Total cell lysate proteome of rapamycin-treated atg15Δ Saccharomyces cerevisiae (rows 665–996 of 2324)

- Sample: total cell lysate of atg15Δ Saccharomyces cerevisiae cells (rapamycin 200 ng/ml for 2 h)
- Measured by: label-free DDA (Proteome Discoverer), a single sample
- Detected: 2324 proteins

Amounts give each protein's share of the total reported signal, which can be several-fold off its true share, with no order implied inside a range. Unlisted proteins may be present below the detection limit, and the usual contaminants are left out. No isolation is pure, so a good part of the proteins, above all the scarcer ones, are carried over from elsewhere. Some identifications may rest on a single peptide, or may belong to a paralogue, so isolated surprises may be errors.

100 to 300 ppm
gene	protein id
AIM2	P39721
ATP7	P30902
BCY1	P07278
BDH2	P39713
BGL2	P15703
BNA1	P47096
CAP1	P28495
CCC1	P47818
CCP1	P00431
CCT6	P39079
CIR1	P42940
COQ6	P53318
CRM1	P30822
CTP1	P38152
CUB1	Q08977
DAL5	P15365
DNF1	P32660
DSD1	P53095
ECM21	P38167
ECM31	P38122
ECM38	Q05902
ERG2	P32352
FRA1	Q07825
GIS2	P53849
GND2	P53319
GPI17	Q04080
HFA1	P32874
HNT1	Q04344
HSP42	Q12329
IMD2	P38697
KAP104	P38217
KTR1	P27810
MAE1	P36013
MDM38	Q08179
MGE1	P38523
MIC60	P36112
MNN5	P46982
MYO5	Q04439
NFS1	P25374
NIF3	P53081
NPL3	Q01560
NQM1	P53228
ODC2	Q99297
OM14	P38325
OPI3	P05375
OSH7	P38755
PDX3	P38075
PHB1	P40961
PHO8	P11491
POL30	P15873
PRE1	P22141
PRE3	P38624
PRE6	P40303
PRS3	P38689
PUB1	P32588
PYC2	P32327
QNS1	P38795
RIB4	P50861
RNA1	P11745
RPL17B	P46990
RPL26A	P05743
RPN12	P32496
RPN6	Q12377
RPO21	P04050
RPT5	P33297
RTC3	P38804
RTN2	Q12443
RVB1	Q03940
RVS161	P25343
SDH1	Q00711
SEC18	P18759
SEC28	P40509
SEC61	P32915
SEC7	P11075
SHB17	P36136
SHE10	P53075
SOL3	P38858
SPT16	P32558
SSH1	P38353
SUI3	P09064
SUP35	P05453
TCB2	P48231
TKL2	P33315
TMA108	P40462
TPD3	P31383
TUB1	P09733
TUM1	Q08686
TUP1	P16649
UGA2	P38067
VMA3	P25515
VMR1	P38735
VPS21	P36017
VTC2	P43585
WBP1	P33767
YBR056W	P38081
YDL086W	Q07505
YGR130C	P53278
YIP3	P53633
YJR096W	P47137
YMR027W	Q04371
YNR021W	P53723
YPK2	P18961
YPR127W	Q06494
YPT7	P32939
YRB1	P41920

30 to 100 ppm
gene	accession
AAP1	P37898
ADH5	P38113
ADP1	P25371
ALD2	P47771
ALG9	P53868
AMD1	P15274
APA1	P16550
APE4	P38821
APM4	Q99186
APT1	P49435
ARC19	P33204
ARF2	P19146
ARI1	P53111
ARL1	P38116
ASP1	P38986
ATG19	P35193
ATG42	P38109
ATP15	P21306
ATP17	Q06405
ATP18	P81450
ATP20	Q12233
BCH1	Q05029
BNA6	P43619
CAF20	P12962
CAJ1	P39101
CAR1	P00812
CBP6	P07253
CCS1	P40202
CDC3	P32457
CDC36	P06100
CDC37	P06101
CDC39	P25655
CDC42	P19073
CHO1	P08456
CHS1	P08004
CIR2	Q08822
CKA2	P19454
CLC1	P17891
COX2	P00410
COX5B	P00425
CRP1	P38845
CYC7	P00045
CYT1	P07143
DAL2	P25335
DIC1	Q06143
DNM1	P54861
DOA1	P36037
ECM14	P38836
ELO2	P25358
EMC2	P47133
EMP24	P32803
ENA1	P13587
ENA2	Q01896
ENA5	Q12691
END3	P39013
ENT3	P47160
ERG27	Q12452
ERO1	Q03103
ERP1	Q05359
ERV1	P27882
FCY1	Q12178
FSH1	P38777
FUR1	P18562
GAS1	P22146
GDH2	P33327
GET4	Q12125
GGA2	P38817
GLO1	P50107
GPD2	P41911
GPI16	P38875
GTB1	Q04924
HAS1	Q03532
HCR1	Q05775
HEF3	P53978
HEK2	P38199
HEM1	P09950
HEM2	P05373
HHO1	P53551
HMG2	P12684
HXT1	P32465
HXT16	P47185
HXT3	P32466
HXT5	P38695
IDI1	P15496
IKI3	Q06706
INP53	Q12271
ISD11	Q6Q560
IST2	P38250
ITR1	P30605
KAP95	Q06142
KTR3	P38130
LAP2	Q10740
LCB2	P40970
LIP1	Q03579
LSB3	P43603
MAP1	Q01662
MCK1	P21965
MCX1	P38323
MGM101	P32787
MGR1	P25573
MLS1	P30952
MNN11	P46985
MNN2	P38069
MRF1	P30775
MSS116	P15424
MTC1	P47018
MYO2	P19524
NAP1	P25293
NAT1	P12945
NFU1	P32860
NHP6A	P11632
NNR2	P36059
NOG1	Q02892
NOP2	P40991
NTH2	P35172
NUP120	P35729
NUP145	P49687
NUP188	P52593
OAC1	P32332
OLE1	P21147
OST1	P41543
OXP1	P28273
PCS60	P38137
PDC6	P26263
PDR10	P51533
PDX1	P16451
PEP1	P32319
PEX11	Q12462
PGA3	Q12746
PMC1	P38929
PMT4	P46971
PNS1	Q12412
POB3	Q04636
POM33	Q12164
PRD1	P25375
PRE2	P30656
PRE4	P30657
PRE8	P23639
PRP43	P53131
PRS1	P32895
PRS5	Q12265
PTC2	P39966
PUF6	Q04373
PUP1	P25043
QRI1	P43123
RAD23	P32628
RDL1	Q12305
RFS1	P38234
RHO3	Q00245
RIB3	Q99258
RIP1	P08067
RPA190	P10964
RPB7	P34087
RPB8	P20436
RPE1	P46969
RPL33B	P41056
RPN10	P38886
RPN11	P43588
RPP1B	P10622
RPT4	P53549
RPT6	Q01939
RSC58	Q07979
RVB2	Q12464
SBA1	P28707
SDH2	P21801
SDS24	P38314
SEC17	P32602
SEC66	P33754
SEY1	Q99287
SFA1	P32771
SHP1	P34223
SIL1	Q08199
SLC1	P33333
SMT3	Q12306
SPT6	P23615
SRM1	P21827
SRP68	P38687
SSD1	P24276
STE24	P47154
STO1	P34160
STT3	P39007
STV1	P37296
SUI1	P32911
SUR7	P54003
SVF1	Q05515
SXM1	Q04175
SYP1	P25623
TIF35	Q04067
TIM44	Q01852
TIM9	O74700
TMT1	P32643
TOH1	P46992
TOM70	P07213
UBC1	P21734
UBC13	P52490
UBC4	P15731
UBC5	P15732
UBP6	P43593
UFD2	P54860
URA1	P28272
URA3	P03962
URA7	P28274
URA8	P38627
VPS13	Q07878
YCR102C	P25608
YER156C	P40093
YET3	Q07451
YGL114W	P53134
YGR026W	P53217
YGR054W	P53235
YHB1	P39676
YJL068C	P40363
YKL100C	P34248
YKR018C	P36114
YLR460C	P54007
YMC1	P32331
YML131W	Q03102
YNL208W	P40159
YNR034W-A	Q3E841
YOL098C	Q12496
YPR010C-A	A5Z2X5
YPR170W-B	P0C5R9
YPT52	P36018
YRO2	P38079
YSA1	Q01976
YTA12	P40341
ZPR1	P53303